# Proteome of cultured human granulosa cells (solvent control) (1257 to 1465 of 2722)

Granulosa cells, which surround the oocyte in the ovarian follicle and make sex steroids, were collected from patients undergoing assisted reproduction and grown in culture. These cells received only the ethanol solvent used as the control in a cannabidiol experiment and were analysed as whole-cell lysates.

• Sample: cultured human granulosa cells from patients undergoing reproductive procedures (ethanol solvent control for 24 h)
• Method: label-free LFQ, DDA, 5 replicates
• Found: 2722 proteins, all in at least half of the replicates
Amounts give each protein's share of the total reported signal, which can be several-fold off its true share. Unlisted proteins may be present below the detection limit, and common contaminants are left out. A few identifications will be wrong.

| rank | gene | protein | amount (ppm) |
| --- | --- | --- | --- |
| 1257 | FLOT2 | Flotillin-2 | 96 |
| 1258 | KYAT3 | Kynurenine--oxoglutarate transaminase 3 | 96 |
| 1259 | AHCYL1 | S-adenosylhomocysteine hydrolase-like protein 1 | 96 |
| 1260 | RECQL | ATP-dependent DNA helicase Q1 | 96 |
| 1261 | PFKM | ATP-dependent 6-phosphofructokinase, muscle type | 96 |
| 1262 | SNAP23 | Synaptosomal-associated protein 23 | 96 |
| 1263 | AGK | Acylglycerol kinase, mitochondrial | 96 |
| 1264 | TOR1AIP2 | Torsin-1A-interacting protein 2 | 96 |
| 1265 | ARF6 | ADP-ribosylation factor 6 | 95 |
| 1266 | CLPX | ATP-dependent clpX-like chaperone, mitochondrial | 95 |
| 1267 | PGAM5 | Serine/threonine-protein phosphatase PGAM5, mitochondrial | 95 |
| 1268 | ASL | Argininosuccinate lyase | 95 |
| 1269 | MSMO1 | Methylsterol monooxygenase 1 | 95 |
| 1270 | ACBD3 | Golgi resident protein GCP60 | 95 |
| 1271 | TOMM22 | Mitochondrial import receptor subunit TOM22 homolog | 95 |
| 1272 | HGS | Hepatocyte growth factor-regulated tyrosine kinase substrate | 94 |
| 1273 | ILK | Scaffold protein ILK | 94 |
| 1274 | GMPPB | Mannose-1-phosphate guanylyltransferase catalytic subunit beta | 94 |
| 1275 | PTRH2 | Peptidyl-tRNA hydrolase 2, mitochondrial | 94 |
| 1276 | HEXA | Beta-hexosaminidase subunit alpha | 94 |
| 1277 | FKBP9 | Peptidyl-prolyl cis-trans isomerase FKBP9 | 94 |
| 1278 | NDUFS6 | NADH dehydrogenase [ubiquinone] iron-sulfur protein 6, mitochondrial | 94 |
| 1279 | DNAJA2 | DnaJ homolog subfamily A member 2 | 94 |
| 1280 | EIF5B | Eukaryotic translation initiation factor 5B | 93 |
| 1281 | UFL1 | E3 UFM1-protein ligase 1 | 93 |
| 1282 | PLP2 | Proteolipid protein 2 | 93 |
| 1283 | SYAP1 | Synapse-associated protein 1 | 93 |
| 1284 | PSMD5 | 26S proteasome non-ATPase regulatory subunit 5 | 92 |
| 1285 | PICALM | Phosphatidylinositol-binding clathrin assembly protein | 92 |
| 1286 | RO60 | RNA-binding protein RO60 | 92 |
| 1287 | KLHL4 | Kelch-like protein 4 | 92 |
| 1288 | SEC23IP | SEC23-interacting protein | 92 |
| 1289 | CLPB | Mitochondrial disaggregase | 92 |
| 1290 | DST | Dystonin | 92 |
| 1291 | DNAJB1 | DnaJ homolog subfamily B member 1 | 91 |
| 1292 | SNRPA | U1 small nuclear ribonucleoprotein A | 91 |
| 1293 | NIPSNAP2 | Protein NipSnap homolog 2 | 91 |
| 1294 | USP7 | Ubiquitin carboxyl-terminal hydrolase 7 | 91 |
| 1295 | TUBB3 | Tubulin beta-3 chain | 91 |
| 1296 | UBR4 | E3 ubiquitin-protein ligase UBR4 | 91 |
| 1297 | U2AF1 | Splicing factor U2AF 35 kDa subunit | 91 |
| 1298 | NDUFA10 | NADH dehydrogenase [ubiquinone] 1 alpha subcomplex subunit 10, mitochondrial | 91 |
| 1299 | RBM25 | RNA-binding protein 25 | 90 |
| 1300 | TNKS1BP1 | 182 kDa tankyrase-1-binding protein | 90 |
| 1301 | ACOT9 | Acyl-coenzyme A thioesterase 9, mitochondrial | 90 |
| 1302 | UFM1 | Ubiquitin-fold modifier 1 | 90 |
| 1303 | SNX3 | Sorting nexin-3 | 90 |
| 1304 | SRM | Spermidine synthase | 90 |
| 1305 | SAFB | Scaffold attachment factor B1 | 90 |
| 1306 | MAP2K1 | Dual specificity mitogen-activated protein kinase kinase 1 | 90 |
| 1307 | DYNC1LI1 | Cytoplasmic dynein 1 light intermediate chain 1 | 89 |
| 1308 | CSNK2B | Casein kinase II subunit beta | 89 |
| 1309 | SEC62 | Translocation protein SEC62 | 89 |
| 1310 | NAXE | NAD(P)H-hydrate epimerase | 89 |
| 1311 | COPS3 | COP9 signalosome complex subunit 3 | 89 |
| 1312 | IST1 | IST1 homolog | 89 |
| 1313 | AP2A2 | AP-2 complex subunit alpha-2 | 89 |
| 1314 | MPI | Mannose-6-phosphate isomerase | 89 |
| 1315 | NPTN | Neuroplastin | 88 |
| 1316 | POFUT1 | GDP-fucose protein O-fucosyltransferase 1 | 88 |
| 1317 | ZFPL1 | Zinc finger protein-like 1 | 88 |
| 1318 | CD276 | CD276 antigen | 88 |
| 1319 | UBE2I | SUMO-conjugating enzyme UBC9 | 88 |
| 1320 | SSR1 | Translocon-associated protein subunit alpha | 88 |
| 1321 | ACIN1 | Apoptotic chromatin condensation inducer in the nucleus | 88 |
| 1322 | EEA1 | Early endosome antigen 1 | 88 |
| 1323 | IKBIP | Inhibitor of nuclear factor kappa-B kinase-interacting protein | 88 |
| 1324 | IDH3G | Isocitrate dehydrogenase [NAD] subunit gamma, mitochondrial | 88 |
| 1325 | POLDIP2 | Polymerase delta-interacting protein 2 | 88 |
| 1326 | PNN | Pinin | 87 |
| 1327 | DLG1 | Disks large homolog 1 | 87 |
| 1328 | RCC2 | Protein RCC2 | 86 |
| 1329 | RAB21 | Ras-related protein Rab-21 | 86 |
| 1330 | HMGB2 | High mobility group protein B2 | 86 |
| 1331 | EMC1 | ER membrane protein complex subunit 1 | 86 |
| 1332 | CNPY3 | Protein canopy homolog 3 | 86 |
| 1333 | SQSTM1 | Sequestosome-1 | 86 |
| 1334 | AP1M1 | AP-1 complex subunit mu-1 | 86 |
| 1335 | GFM1 | Elongation factor G, mitochondrial | 86 |
| 1336 | CUL4B | Cullin-4B | 86 |
| 1337 | ATXN2L | Ataxin-2-like protein | 86 |
| 1338 | MMUT | Methylmalonyl-CoA mutase, mitochondrial | 85 |
| 1339 | EIF1AX/EIF1AY | Eukaryotic translation initiation factor 1A, X-chromosomal | 85 |
| 1340 | SNRNP40 | U5 small nuclear ribonucleoprotein 40 kDa protein | 84 |
| 1341 | CIAPIN1 | Anamorsin | 84 |
| 1342 | GET3 | ATPase GET3 | 84 |
| 1343 | SH3GLB1 | Endophilin-B1 | 83 |
| 1344 | RER1 | Protein RER1 | 83 |
| 1345 | HM13 | Signal peptide peptidase | 83 |
| 1346 | ATAD1 | Outer mitochondrial transmembrane helix translocase | 83 |
| 1347 | CHP1 | Calcineurin B homologous protein 1 | 82 |
| 1348 | SPAG9 | C-Jun-amino-terminal kinase-interacting protein 4 | 82 |
| 1349 | NUDT21 | Cleavage and polyadenylation specificity factor subunit 5 | 82 |
| 1350 | PDCD6 | Programmed cell death protein 6 | 82 |
| 1351 | ATP6V1H | V-type proton ATPase subunit H | 82 |
| 1352 | CSTF2 | Cleavage stimulation factor subunit 2 | 82 |
| 1353 | LIMS1 | LIM and senescent cell antigen-like-containing domain protein 1 | 81 |
| 1354 | AGL | Glycogen debranching enzyme | 81 |
| 1355 | CARS1 | Cysteine--tRNA ligase, cytoplasmic | 81 |
| 1356 | PPT1 | Palmitoyl-protein thioesterase 1 | 81 |
| 1357 | DHTKD1 | 2-oxoadipate dehydrogenase complex component E1 | 81 |
| 1358 | TACO1 | Translational activator of cytochrome c oxidase 1 | 81 |
| 1359 | SEC16A | Protein transport protein Sec16A | 81 |
| 1360 | ABCD1 | ATP-binding cassette sub-family D member 1 | 81 |
| 1361 | SDCBP | Syntenin-1 | 80 |
| 1362 | OSBP | Oxysterol-binding protein 1 | 80 |
| 1363 | RPL35A | Large ribosomal subunit protein eL33 | 80 |
| 1364 | TOR1AIP1 | Torsin-1A-interacting protein 1 | 80 |
| 1365 | PREP | Prolyl endopeptidase | 80 |
| 1366 | LAMTOR5 | Ragulator complex protein LAMTOR5 | 80 |
| 1367 | PFDN2 | Prefoldin subunit 2 | 80 |
| 1368 | YAP1 | Transcriptional coactivator YAP1 | 80 |
| 1369 | CHCHD2/CHCHD2P9 | Coiled-coil-helix-coiled-coil-helix domain-containing protein 2 | 80 |
| 1370 | FARSA | Phenylalanine--tRNA ligase alpha subunit | 80 |
| 1371 | GRB2 | Growth factor receptor-bound protein 2 | 80 |
| 1372 | IDE | Insulin-degrading enzyme | 80 |
| 1373 | PEA15 | Astrocytic phosphoprotein PEA-15 | 80 |
| 1374 | CARHSP1 | Calcium-regulated heat-stable protein 1 | 79 |
| 1375 | YTHDF3 | YTH domain-containing family protein 3 | 79 |
| 1376 | CHCHD6 | MICOS complex subunit MIC25 | 79 |
| 1377 | FADS2 | Acyl-CoA 6-desaturase | 79 |
| 1378 | SH3GL1 | Endophilin-A2 | 79 |
| 1379 | TTN | Titin | 79 |
| 1380 | NPLOC4 | Nuclear protein localization protein 4 homolog | 78 |
| 1381 | HS2ST1 | Heparan sulfate 2-O-sulfotransferase 1 | 78 |
| 1382 | ADD1 | Alpha-adducin | 78 |
| 1383 | CFL2 | Cofilin-2 | 78 |
| 1384 | TMEM263 | Transmembrane protein 263 | 78 |
| 1385 | ACACA | Acetyl-CoA carboxylase 1 | 78 |
| 1386 | VASP | Vasodilator-stimulated phosphoprotein | 78 |
| 1387 | TMED1 | Transmembrane emp24 domain-containing protein 1 | 78 |
| 1388 | VPS26A | Vacuolar protein sorting-associated protein 26A | 78 |
| 1389 | RTN3 | Reticulon-3 | 78 |
| 1390 | ARL8A | ADP-ribosylation factor-like protein 8A | 78 |
| 1391 | GSTA4 | Glutathione S-transferase A4 | 78 |
| 1392 | TIMM13 | Mitochondrial import inner membrane translocase subunit Tim13 | 78 |
| 1393 | MAN2B1 | Lysosomal alpha-mannosidase | 78 |
| 1394 | ALYREF | THO complex subunit 4 | 77 |
| 1395 | AKR1C1/AKR1C2 | Aldo-keto reductase family 1 member C1 | 77 |
| 1396 | GOLGA2 | Golgin subfamily A member 2 | 77 |
| 1397 | CDH2 | Cadherin-2 | 77 |
| 1398 | PEX19 | Peroxisomal biogenesis factor 19 | 77 |
| 1399 | FAHD2A/FAHD2B | Oxaloacetate tautomerase FAHD2A, mitochondrial | 77 |
| 1400 | BOLA2 | BolA-like protein 2 | 77 |
| 1401 | NAA15 | N-alpha-acetyltransferase 15, NatA auxiliary subunit | 77 |
| 1402 | SSRP1 | FACT complex subunit SSRP1 | 77 |
| 1403 | SUPT16H | FACT complex subunit SPT16 | 76 |
| 1404 | COPS6 | COP9 signalosome complex subunit 6 | 76 |
| 1405 | ANP32B | Acidic leucine-rich nuclear phosphoprotein 32 family member B | 76 |
| 1406 | CHID1 | Chitinase domain-containing protein 1 | 76 |
| 1407 | RHOT2 | Mitochondrial Rho GTPase 2 | 76 |
| 1408 | RPL38 | Large ribosomal subunit protein eL38 | 76 |
| 1409 | NDUFS5 | NADH dehydrogenase [ubiquinone] iron-sulfur protein 5 | 76 |
| 1410 | WDFY1 | WD repeat and FYVE domain-containing protein 1 | 76 |
| 1411 | EHD1 | EH domain-containing protein 1 | 76 |
| 1412 | FUNDC2 | FUN14 domain-containing protein 2 | 75 |
| 1413 | MMAB | Corrinoid adenosyltransferase MMAB | 75 |
| 1414 | PTGR1 | Prostaglandin reductase 1 | 75 |
| 1415 | PDLIM1 | PDZ and LIM domain protein 1 | 75 |
| 1416 | WBP2 | WW domain-binding protein 2 | 75 |
| 1417 | CA1 | Carbonic anhydrase 1 | 75 |
| 1418 | PYCR1 | Pyrroline-5-carboxylate reductase 1, mitochondrial | 75 |
| 1419 | IFI16 | Gamma-interferon-inducible protein 16 | 75 |
| 1420 | M6PR | Cation-dependent mannose-6-phosphate receptor | 74 |
| 1421 | HEBP1 | Heme-binding protein 1 | 74 |
| 1422 | NDUFAF2 | NADH dehydrogenase [ubiquinone] 1 alpha subcomplex assembly factor 2 | 74 |
| 1423 | HSD17B11 | Estradiol 17-beta-dehydrogenase 11 | 74 |
| 1424 | MAGED2 | Melanoma-associated antigen D2 | 74 |
| 1425 | RMDN1 | Regulator of microtubule dynamics protein 1 | 74 |
| 1426 | ACSS2 | Acetyl-coenzyme A synthetase, cytoplasmic | 74 |
| 1427 | TCERG1 | Transcription elongation regulator 1 | 73 |
| 1428 | CELF1 | CUGBP Elav-like family member 1 | 73 |
| 1429 | BTF3L4 | Transcription factor BTF3 homolog 4 | 73 |
| 1430 | CCDC134 | Coiled-coil domain-containing protein 134 | 72 |
| 1431 | NUDT5 | ADP-sugar pyrophosphatase | 72 |
| 1432 | GRB14 | Growth factor receptor-bound protein 14 | 72 |
| 1433 | LEMD2 | LEM domain-containing protein 2 | 72 |
| 1434 | ATP2C1 | Calcium-transporting ATPase type 2C member 1 | 72 |
| 1435 | CYB5R1 | NADH-cytochrome b5 reductase 1 | 72 |
| 1436 | FERMT2 | Fermitin family homolog 2 | 72 |
| 1437 | DCTD | Deoxycytidylate deaminase | 72 |
| 1438 | ARSB | Arylsulfatase B | 72 |
| 1439 | TMX3 | Protein disulfide-isomerase TMX3 | 72 |
| 1440 | EIF4G2 | Eukaryotic translation initiation factor 4 gamma 2 | 72 |
| 1441 | PDHX | Pyruvate dehydrogenase protein X component, mitochondrial | 72 |
| 1442 | FKBP8 | Peptidyl-prolyl cis-trans isomerase FKBP8 | 72 |
| 1443 | WFS1 | Wolframin | 72 |
| 1444 | NOP2 | 28S rRNA (cytosine(4447)-C(5))-methyltransferase | 71 |
| 1445 | BLMH | Bleomycin hydrolase | 71 |
| 1446 | NDRG2 | Protein NDRG2 | 71 |
| 1447 | TAP1 | Antigen peptide transporter 1 | 71 |
| 1448 | PMM2 | Phosphomannomutase 2 | 71 |
| 1449 | MCAM | Cell surface glycoprotein MUC18 | 71 |
| 1450 | DNAJA3 | DnaJ homolog subfamily A member 3, mitochondrial | 71 |
| 1451 | SCO1 | Protein SCO1 homolog, mitochondrial | 71 |
| 1452 | NAGK | N-acetyl-D-glucosamine kinase | 70 |
| 1453 | PHEX | Phosphate-regulating neutral endopeptidase PHEX | 70 |
| 1454 | MIA3 | Transport and Golgi organization protein 1 homolog | 70 |
| 1455 | ISOC1 | Isochorismatase domain-containing protein 1 | 70 |
| 1456 | NDUFA7 | NADH dehydrogenase [ubiquinone] 1 alpha subcomplex subunit 7 | 70 |
| 1457 | BPNT2 | Golgi-resident adenosine 3',5'-bisphosphate 3'-phosphatase | 70 |
| 1458 | GORASP2 | Golgi reassembly-stacking protein 2 | 70 |
| 1459 | DDX46 | Probable ATP-dependent RNA helicase DDX46 | 70 |
| 1460 | CDC5L | Cell division cycle 5-like protein | 70 |
| 1461 | MIX23 | Protein MIX23 | 69 |
| 1462 | BCAT1 | Branched-chain-amino-acid aminotransferase, cytosolic | 69 |
| 1463 | UQCRQ | Cytochrome b-c1 complex subunit 8 | 69 |
| 1464 | APOO | MICOS complex subunit MIC26 | 69 |
| 1465 | EEF1E1 | Eukaryotic translation elongation factor 1 epsilon-1 | 69 |